Felis catus TXN Thioredoxin

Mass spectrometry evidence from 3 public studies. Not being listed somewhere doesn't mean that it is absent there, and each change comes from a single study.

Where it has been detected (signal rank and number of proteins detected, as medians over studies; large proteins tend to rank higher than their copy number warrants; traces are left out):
oocytes | rank 400 of 3200 (1 study)
blood serum | rank 440 of 1600 (1 study)
skeletal muscle | rank 950 of 2100 (1 study)
connective tissue | rank 1100 of 1800 (1 study)